## 23687671 (Uncharacterized protein) in Aedes aegypti

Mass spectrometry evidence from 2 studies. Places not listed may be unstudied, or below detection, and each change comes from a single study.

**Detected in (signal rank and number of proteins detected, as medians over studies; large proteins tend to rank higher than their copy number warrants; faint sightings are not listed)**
- Aag-2 cells; no. 910 of 1400 (1 study)
- Aag-2 cells (Aedes aegypti with Chikungunya virus); no. 870 of 1300 (1 study)
- testis (Aedes aegypti with Wolbachia pipientis); no. 1400 of 2400 (1 study)